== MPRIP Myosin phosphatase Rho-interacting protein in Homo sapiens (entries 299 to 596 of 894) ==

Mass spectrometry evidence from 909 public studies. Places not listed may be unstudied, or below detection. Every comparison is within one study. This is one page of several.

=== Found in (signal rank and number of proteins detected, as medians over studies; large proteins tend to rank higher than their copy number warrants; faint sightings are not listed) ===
• bone marrow stromal stem cells: no. 1700 of 3700 (1 study)
• HSMM-C3 cells: no. 1800 of 4100 (1 study)
• RKO cells: no. 2400 of 7000 (5 studies, 930 to 3000)
• LNCaP AI cells: no. 2400 of 6700 (1 study)
• CuFi-5 cells: no. 1800 of 3700 (1 study)
• JHOC-5 cells: no. 2400 of 6900 (2 studies, 1800 to 3000)
• skin tumor: no. 2400 of 6500 (1 study)
• amnion: no. 1400 of 2100 (1 study)
• liver endothelial cells: no. 2700 of 8400 (1 study)
• iPSC-derived cardiac cells: no. 2500 of 6800 (1 study)
• prostate cancer organoids: no. 2500 of 7100 (1 study)
• choroid plexus organoids: no. 2400 of 6300 (1 study)
• H1299 cells: no. 2500 of 7300 (3 studies, 1900 to 4000)
• NB1 cells: no. 2700 of 8300 (2 studies, 1100 to 4400)
• HAP1 cells: no. 2500 of 7100 (11 studies, middle half 2000 to 3100)
• Ewing sarcoma cells: no. 2600 of 7300 (1 study)
• transplanted colon organoids: no. 2500 of 6700 (1 study)
• THP-1 macrophages (Homo sapiens with Vaccinia virus): no. 2500 of 7200 (1 study)
• carotid artery: no. 1400 of 2200 (1 study)
• A431 cells: no. 2700 of 8000 (2 studies, 1400 to 4000)
• muscle-tendon tissue: no. 1600 of 3000 (1 study)
• liver spheroids: no. 2300 of 5900 (1 study)
• HEK293T cells: no. 2500 of 6700 (24 studies, middle half 2100 to 3700)
• medulloblastoma: no. 2600 of 7700 (2 studies, 2300 to 3000)
• GSC456 glioblastoma stem cells: no. 2500 of 7000 (1 study)
• SGBS preadipocytes: no. 1500 of 2600 (1 study)
• WPMY-1 cells: no. 1700 of 3100 (1 study)
• DKFZ-BT40 cells: no. 2300 of 5600 (1 study)
• cerebellum: no. 1800 of 3500 (2 studies, 1500 to 2100)
• HCT116 cells: no. 2400 of 6300 (21 studies, middle half 1700 to 2700)
• SH-SY5Y cells: no. 2600 of 7500 (11 studies, middle half 2200 to 3600)
• lung endothelial cells: no. 2800 of 8500 (1 study)
• MO3.13 cells: no. 1700 of 3200 (1 study)
• anterior lens capsule: no. 2300 of 5500 (1 study)
• Hs 766T cells: no. 1600 of 2700 (1 study)
• SW620 cells: no. 2500 of 6700 (4 studies, 2200 to 4500)
• temporal cortex: no. 2200 of 4800 (2 studies, 2000 to 2400)
• iris: no. 1600 of 2800 (1 study)
• naive pluripotent stem cells: no. 2000 of 4300 (1 study)
• colon: no. 2200 of 4800 (3 studies, 1500 to 3000)
• UPMD2 cells: no. 1800 of 3200 (1 study)
• T-ALL cells: no. 2700 of 7500 (1 study)
• OMM2.3 cells: no. 1800 of 3300 (1 study)
• pancreatic cancer cell lines: no. 1900 of 3500 (1 study)
• ACHN cells: no. 1800 of 3400 (1 study)
• RC-K8 cells: no. 2800 of 7800 (1 study)
• HFF cells infected with parasites (Toxoplasma gondii with Homo sapiens): no. 2000 of 4000 (1 study)
• LNCaP cells: no. 2400 of 6000 (7 studies, 1800 to 5000)
• UM-UC-3 cells: no. 2300 of 5200 (1 study)
• femoral artery: no. 1900 of 3600 (1 study)
• cardiac endothelial cells: no. 2900 of 8400 (1 study)
• LX-2 cells: no. 2700 of 7300 (2 studies, 1500 to 3900)
• SK-HEP-1 cells: no. 1900 of 3600 (1 study)
• metastatic tumor: no. 1500 of 2100 (1 study)
• H226 cells: no. 1800 of 3100 (1 study)
• HEK293 cells: no. 2700 of 7000 (31 studies, middle half 2300 to 3200)
• DAOY cells: no. 2500 of 5900 (2 studies, 1800 to 3100)
• entorhinal cortex: no. 2200 of 4800 (1 study)
• DLD-1 cells: no. 2100 of 4200 (8 studies, middle half 1500 to 2500)
• mitral valve: no. 1800 of 3000 (1 study)
• KM12 cells: no. 2400 of 5500 (2 studies, 1400 to 3400)
• CA1 region of hippocampus: no. 2400 of 5300 (1 study)
• NCH82 cells: no. 1600 of 2600 (1 study)
• Hep3B2.1-7 cells: no. 2600 of 6600 (1 study)
• iPSC-derived neurons: no. 2700 of 6900 (5 studies, 1300 to 3300)
• placenta barrier model: no. 2700 of 7000 (1 study)
• cerebral organoids: no. 2600 of 6500 (6 studies, 980 to 3400)
• paraganglioma: no. 1900 of 3500 (1 study)
• cultured cancer cells: no. 3000 of 8300 (1 study)
• exocrine pancreas parenchyma: no. 2500 of 5900 (1 study)
• internal thoracic artery endothelial cells: no. 1800 of 3000 (1 study)
• aortic endothelial cells: no. 2600 of 6100 (2 studies, 2000 to 3200)
• AML cells: no. 2700 of 6600 (1 study)
• ovarian carcinoma: no. 2200 of 4400 (1 study)
• kidney endothelial cells: no. 3000 of 8500 (1 study)
• OKF6/TERT1 cells: no. 2100 of 4100 (1 study)
• N/TERT keratinocytes: no. 2300 of 4700 (1 study)
• colorectal cancer organoids: no. 2600 of 6200 (3 studies, 1900 to 4000)
• pluripotent stem cell-derived neurons: no. 2100 of 4100 (1 study)
• D283 Med cells: no. 3300 of 9600 (1 study)
• SK-MEL-147 cells: no. 3000 of 8000 (1 study)
• amniotic fluid cells: no. 1700 of 2700 (1 study)
• intestinal organoid monolayers (Homo sapiens with microbial community): no. 2700 of 6300 (1 study)
• KURAMOCHI cells: no. 2400 of 5100 (1 study)
• kidney organoids: no. 2200 of 4200 (1 study)
• skeletal muscle fibers: no. 1700 of 2400 (1 study)
• brain organoids (Homo sapiens with Oropouche virus): no. 2400 of 5200 (1 study)
• skull bone marrow: no. 2200 of 4300 (1 study)
• gingival fibroblasts (Homo sapiens with Human alphaherpesvirus 1): no. 2400 of 5200 (1 study)
• medulloblastoma tumor: no. 3100 of 8300 (1 study)
• head and neck squamous cell carcinoma tumor: no. 3200 of 9200 (1 study)
• A375R cells: no. 2500 of 5600 (1 study)
• induced pluripotent stem cells: no. 3000 of 7800 (13 studies, middle half 2300 to 4300)
• EBC-1 cells: no. 2400 of 5000 (2 studies, 1700 to 3100)
• intestinal epithelial cell monolayers: no. 2500 of 5500 (1 study)
• ES-2 cells: no. 2400 of 4800 (1 study)
• MIA PaCa-2 cells: no. 2800 of 6800 (5 studies, 1500 to 5100)
• exocrine pancreas: no. 2800 of 6700 (1 study)
• SK-N-BE(2) cells (Homo sapiens with Human alphaherpesvirus 3): no. 2600 of 5600 (1 study)
• oral squamous cell carcinoma: no. 2300 of 4600 (1 study)
• NCI-H2030 cells: no. 2600 of 5600 (2 studies, 2500 to 2700)
• NIH:OVCAR-3 cells: no. 2400 of 4900 (1 study)
• liver metastasis: no. 2900 of 7000 (1 study)
• brain endothelial cells: no. 3200 of 8500 (1 study)
• HSC-6 cells: no. 2000 of 3200 (1 study)
• 92-1 cells: no. 1900 of 2900 (1 study)
• thyroid gland: no. 2200 of 4100 (2 studies, 2000 to 2500)
• HEK293T cells (Homo sapiens with Severe acute respiratory syndrome coronavirus 2): no. 2500 of 5200 (1 study)
• liver: no. 2500 of 5100 (9 studies, middle half 2200 to 3300)
• H1792 cells: no. 1900 of 2900 (1 study)
• RH36 cells: no. 2300 of 4300 (1 study)
• IGROV1 cells: no. 2500 of 5200 (1 study)
• MCF-7 cells: no. 2900 of 6600 (17 studies, middle half 1700 to 3400)
• MM.1S cells: no. 3000 of 6900 (4 studies, 1100 to 4200)
• hippocampus: no. 2300 of 4200 (3 studies, 1300 to 2600)
• meninges: no. 2000 of 3100 (1 study)
• olfactory neuroepithelial cells: no. 1900 of 2900 (1 study)
• AC16 cells: no. 2900 of 6500 (2 studies, 2700 to 3100)
• premotor cortex: no. 2200 of 3700 (1 study)
• EA.hy926 cells: no. 3200 of 7900 (2 studies, 3000 to 3400)
• olfactory mucosa: no. 2100 of 3300 (1 study)
• breast tumor: no. 2500 of 4600 (3 studies, 2200 to 2800)
• epithelial cells: no. 1900 of 2900 (1 study)
• SEM cells: no. 3300 of 8100 (1 study)
• LS174T cells: no. 2100 of 3500 (1 study)
• lung tumor: no. 2500 of 4700 (5 studies, 1900 to 3800)
• aortic valve: no. 2300 of 3800 (1 study)
• SK-N-BE(2) cells: no. 3000 of 6600 (2 studies, 2200 to 3700)
• skin organoid epidermis: no. 3100 of 7100 (1 study)
• subcutaneous adipose tissue: no. 2300 of 3900 (3 studies, 1500 to 2400)
• interventricular septum: no. 2700 of 5400 (1 study)
• esophagus: no. 2800 of 5900 (2 studies, 2700 to 3000)
• IMR-32 cells: no. 2100 of 3200 (1 study)
• brain microvascular endothelial cells: no. 2600 of 4900 (5 studies, 1900 to 3000)
• glioma stem cells: no. 3400 of 8500 (2 studies, 3100 to 3800)
• skeletal muscle: no. 2700 of 5100 (1 study)
• colon organoids: no. 2200 of 3300 (3 studies, 1200 to 2900)
• A2780 cells: no. 3200 of 7300 (3 studies, 2900 to 4800)
• CaOV3 cells: no. 2700 of 5000 (1 study)
• IMR-90 cells: no. 3200 of 7500 (1 study)
• KCNR cells: no. 3500 of 8700 (1 study)
• cerebral cortex: no. 2800 of 5500 (4 studies, 1500 to 4200)
• induced hepatocytes: no. 2900 of 5900 (1 study)
• RD cells: no. 3300 of 7700 (2 studies, 2200 to 4400)
• HEK293A cells: no. 2500 of 4400 (1 study)
• colon goblet cells: no. 3100 of 6800 (1 study)
• ovarian tumor: no. 3300 of 7300 (3 studies, 2000 to 5700)
• DU145 cells: no. 3000 of 6200 (2 studies, 2400 to 3600)
• OECM-1 cells: no. 3100 of 6700 (1 study)
• iPSC-derived cardiomyocytes: no. 3100 of 6400 (4 studies, 2700 to 3600)
• mammary xenograft tumor (Homo sapiens with Mus musculus): no. 3500 of 8100 (1 study)
• granulosa cells: no. 2800 of 5200 (2 studies, 2200 to 3400)
• Ewing sarcoma xenograft tumors (Homo sapiens with Mus musculus): no. 2900 of 5600 (1 study)
• colon mucosa: no. 2600 of 4600 (2 studies, 2400 to 2900)
• MAST109 cells: no. 3600 of 8700 (1 study)
• lymphoma cell lines: no. 3700 of 9100 (1 study)
• breast: no. 3100 of 6600 (2 studies, 2200 to 4100)
• T-REx-293 cells: no. 3300 of 7100 (2 studies, 2000 to 4500)
• Flp-In 293 cells: no. 3400 of 7700 (1 study)
• neural stem cells: no. 3600 of 8400 (2 studies, 2800 to 4300)
• hepatocytes: no. 2800 of 5200 (2 studies, 2400 to 3200)
• K029A cells: no. 3200 of 6600 (1 study)
• BLM cells: no. 3400 of 7700 (1 study)
• 2-cell embryo: no. 3100 of 6100 (1 study)
• Merkel cell carcinoma xenograft tumor (Homo sapiens with Mus musculus): no. 4100 of 11000 (1 study)
• coronary artery endothelial cells: no. 2700 of 4800 (1 study)
• limbal epithelial stem cells: no. 2500 of 4100 (1 study)
• SET-2 cells: no. 3100 of 5900 (1 study)
• BT40 cells: no. 2700 of 4600 (1 study)
• Huh7 cells: no. 3400 of 7400 (9 studies, middle half 2500 to 3500)
• QBI-293 cells: no. 3300 of 7000 (1 study)
• NCI-H1650 cells: no. 2300 of 3300 (1 study)
• Jurkat cells: no. 3500 of 7500 (7 studies, 680 to 6100)
• SW480 and SW620 cells: no. 2400 of 3700 (1 study)
• TIG-3 cells: no. 3300 of 6700 (1 study)
• HT-29 cells: no. 3700 of 8300 (4 studies, 1300 to 5200)
• hippocampal graft (Homo sapiens with Mus musculus): no. 3600 of 7600 (1 study)
• neural progenitor cells: no. 3500 of 7300 (3 studies, 3000 to 3700)
• BE(2)-C cells: no. 3500 of 7400 (1 study)
• temporal artery: no. 2700 of 4200 (1 study)
• patient-derived tumoroids: no. 3400 of 6600 (1 study)
• OE33 cells: no. 3100 of 5500 (1 study)
• PeTa cells: no. 2500 of 3700 (1 study)
• telencephalic organoids: no. 3200 of 5900 (1 study)
• frontal cortex: no. 3000 of 5100 (2 studies, 2300 to 3700)
• PANC-1 cells: no. 3700 of 7800 (3 studies, 3300 to 4500)
• skin: no. 2700 of 4100 (6 studies, 620 to 3500)
• Mast97 cells: no. 3900 of 8700 (1 study)
• memory T cells: no. 3200 of 5500 (1 study)
• THP-1 cells: no. 3600 of 7100 (1 study)
• differentiated neural progenitor cells: no. 3300 of 5900 (1 study)
• HepG2 cells: no. 3700 of 7400 (14 studies, middle half 2500 to 4600)
• tonsil: no. 3000 of 5000 (1 study)
• bone marrow plasma cells: no. 3300 of 5900 (1 study)
• peripheral blood mononuclear cells: no. 3400 of 6300 (3 studies, 990 to 3500)
• double-positive cells: no. 3300 of 5800 (1 study)
• substantia nigra: no. 3200 of 5200 (1 study)
• BeWo b30 cells: no. 2800 of 4000 (1 study)
• blastocyst: no. 3300 of 5800 (1 study)
• germinal vesicle oocytes: no. 3400 of 6000 (1 study)
• cervical squamous cell carcinoma cells: no. 3500 of 6300 (1 study)
• brain: no. 3100 of 5100 (3 studies, 2700 to 3400)
• prostate cancer cells: no. 4000 of 8400 (2 studies, 3800 to 4200)
• OV81.2 cells: no. 3700 of 7200 (1 study)
• Huh7 cells (Homo sapiens with MERS coronavirus): no. 3700 of 6900 (1 study)
• CD34+ hematopoietic stem/progenitor cells: no. 3700 of 7000 (1 study)
• OVSAHO cells: no. 3200 of 5000 (1 study)
• bile duct: no. 3000 of 4600 (1 study)
• LP-1 cells: no. 4000 of 8100 (1 study)
• iPS cells: no. 3800 of 7100 (2 studies, 2900 to 4700)
• K562 cells: no. 3800 of 7300 (9 studies, middle half 3100 to 5100)
• SKM-1 cells: no. 3500 of 6000 (1 study)
• neurons: no. 3400 of 5800 (1 study)
• cultured adipocytes: no. 3500 of 6000 (1 study)
• iPSC-derived cardioids: no. 3100 of 4600 (1 study)
• AMO-1 cells: no. 3300 of 5300 (1 study)
• AGS cells: no. 3400 of 5300 (3 studies, 1400 to 3500)
• OV231 cells: no. 3900 of 7200 (1 study)
• myocardium: no. 3600 of 6000 (1 study)
• T cells: no. 3300 of 5100 (1 study)
• skull: no. 3300 of 5100 (1 study)
• testis: no. 3500 of 5700 (1 study)
• stem cell-derived islets: no. 3200 of 4700 (1 study)
• umbilical vein endothelial cells: no. 3600 of 5900 (3 studies, 3000 to 3600)
• HEK293 Flp-In cells: no. 4300 of 8400 (1 study)
• left atrium: no. 3400 of 5300 (1 study)
• jejunal enteroids: no. 3900 of 6700 (1 study)
• colorectal tumor: no. 3800 of 6100 (3 studies, 870 to 4200)
• pelvis bone marrow: no. 3600 of 5500 (1 study)
• right atrium: no. 3500 of 5200 (1 study)
• VL-17A cells: no. 3900 of 6100 (1 study)
• MelJuSo cells: no. 4000 of 6700 (1 study)
• PEO1 cells: no. 3900 of 6300 (1 study)
• CD4+ T cells: no. 4400 of 7700 (2 studies, 4100 to 4700)
• hESC-derived organoids: no. 4200 of 7200 (1 study)
• NB4 cells: no. 3900 of 6000 (1 study)
• iPSC-derived dopaminergic neurons: no. 4700 of 8800 (1 study)
• iPSC-derived midbrain progenitor cells: no. 4100 of 6700 (1 study)
• vertebra bone marrow: no. 3800 of 5400 (1 study)
• OCI-AML5 cells: no. 4000 of 5900 (1 study)
• pluripotent stem cells: no. 3900 of 5600 (1 study)
• CD8+ CAR-T cells: no. 4200 of 6400 (1 study)
• TEX cells: no. 4400 of 6800 (1 study)
• RS4;11 cells: no. 4100 of 5800 (1 study)
• iPSC-derived midbrain dopaminergic neurons: no. 4400 of 6800 (2 studies, 4300 to 4500)
• MOLT-4 cells: no. 4200 of 6100 (1 study)
• Huh7 cells (Homo sapiens with SARS coronavirus): no. 4500 of 6500 (1 study)
• iPSC-derived macrophages: no. 5700 of 9100 (1 study)
• mobilized peripheral blood CD34+ cells: no. 5600 of 8300 (1 study)
• NCI-H660 cells: no. 6400 of 9500 (1 study)

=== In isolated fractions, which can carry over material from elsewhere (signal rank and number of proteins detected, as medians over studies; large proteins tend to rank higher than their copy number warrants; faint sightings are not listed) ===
• fibroblasts, nucleus: no. 210 of 6600 (1 study)
• fibroblasts, nucleus (Homo sapiens with Murine respirovirus): no. 210 of 6600 (1 study)
• lung fibroblasts, extracellular matrix: no. 100 of 850 (1 study)
• aorta, heparin cation exchange peak: no. 150 of 1900 (1 study)
• iPSC-derived cardiac fibroblast matrix, decellularized extracellular matrix: no. 280 of 5700 (1 study)
• keratinocytes, integrin adhesion complexes: no. 140 of 1500 (1 study)
• fibroblasts, organelles (Homo sapiens with Murine respirovirus): no. 380 of 6700 (1 study)
• fibroblasts, organelles: no. 380 of 6700 (1 study)
• T24 cells, extracellular matrix: no. 160 of 880 (1 study)
• glioblastoma cells, mitochondria-associated membranes: no. 530 of 7500 (1 study)
• HAP1 cells, nucleus: no. 340 of 2400 (1 study)
• foreskin fibroblasts, nucleus: no. 510 of 4500 (1 study)
• cerebral cortex, microvessels: no. 620 of 6100 (1 study)
• aorta, whole extract: no. 420 of 2000 (1 study)
• dermal fibroblasts, extracellular matrix: no. 360 of 1400 (1 study)
• Huh7 cells, nucleus: no. 630 of 4200 (1 study)
• U2OS cells, microtubule-enriched residue: no. 570 of 2800 (1 study)
• RPE1 cells, chromatin: no. 760 of 4600 (1 study)
• BxPC-3 cells, culture medium: no. 580 of 2600 (1 study)
• PNT2 cells, membranes: no. 650 of 3000 (1 study)
• engineered vascular tissue, ECM-enriched extract (guanidine): no. 1100 of 7800 (1 study)
• HEK293 cells, mitochondria: no. 740 of 3400 (3 studies, 730 to 1800)
• myotubes, culture medium: no. 640 of 2500 (1 study)
• fibroblasts, mitochondria: no. 630 of 2300 (1 study)
• MDA-MB-231 cells, nucleus: no. 920 of 4600 (1 study)
• fibroblasts, cytosol: no. 1100 of 6100 (1 study)
• HEK293F cells, nucleus: no. 1000 of 5100 (1 study)
• HEK293 cells, chromatin: no. 960 of 4500 (1 study)
• ASC52telo cells, extracellular vesicles: no. 880 of 3700 (1 study)
• BEAS-2B cells, nucleus: no. 970 of 3600 (1 study)
• fibroblasts, cytosol (Homo sapiens with Murine respirovirus): no. 1300 of 5900 (1 study)
• A549 cells, early endosomes (Homo sapiens with Influenza A virus): no. 1400 of 7400 (1 study)
• angular gyrus, sarkosyl-insoluble fraction: no. 1600 of 7500 (1 study)
• PC-3 cells, membranes: no. 1300 of 4600 (1 study)
• cerebral cortex, synaptoneurosomes: no. 1400 of 5400 (1 study)
• IMR-90 cells, insoluble fraction: no. 2100 of 7300 (1 study)

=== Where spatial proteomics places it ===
• plasma membrane (UniProt gives cytoplasm and cytoskeleton): MRC-5 cells, fibroblasts, NCI-H322 cells
• plasma membrane: HEK293 cells, iNeurons

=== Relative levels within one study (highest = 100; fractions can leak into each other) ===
• biliary tract cancer cell lines 100, pleura cancer cell lines 64, central nervous system cancer cell lines 45, urinary tract cancer cells 42, down to haematopoietic and lymphoid cancer cell lines 10
• BT-20 cells 100, HCC1419 cells 93, MDA-MB-157 cells 75, SUM149PT cells 64, down to MCF7 cells 46
• hepatic stellate cells 100, liver sinusoidal endothelial cells 24, hepatocytes 6, Kupffer cells 2
• foreskin fibroblasts 100, embryoid bodies 33, induced pluripotent stem cells 25
• foreskin fibroblasts 100, embryoid bodies 43, embryonic stem cells 36
• foreskin fibroblasts 100, embryoid bodies 42, embryonic stem cells 33
• OCI-AML3 cells 100, SET-2 cells 45, SKM-1 cells 34, NB4 cells 24, down to KG-1 cells 3
• COG-LL-319h cells 100, COG-LL-402h cells 92, Kasumi-9 cells 86, HAL-01 cells 81, down to MN-60 cells 34
• SUP-B15 cells 100, COG-LL-402h cells 91, Kasumi-2 cells 83, TALL-104 cells 78, down to COG-LL-394h cells 27
• SU.86.86 cells 100, TT cells 56, COR-L24 cells 40, KYSE-270 cells 25